**Gallus gallus ADPRS, ADP-ribosylhydrolase ARH3 [Q5ZI51]**

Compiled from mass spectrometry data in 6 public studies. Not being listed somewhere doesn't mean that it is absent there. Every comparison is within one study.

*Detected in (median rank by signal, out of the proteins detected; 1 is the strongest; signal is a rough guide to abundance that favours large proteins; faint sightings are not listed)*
• DF-1 cells — no. 940 of 2800 (1 study)
• brain — no. 1900 of 6300 (1 study)
• liver — no. 2500 of 5300 (1 study)
• DT40 cells — no. 2600 of 5100 (2 studies, 2500 to 2600)
• bursa of Fabricius (Gallus gallus with Reticuloendotheliosis virus) — no. 3800 of 5600 (1 study)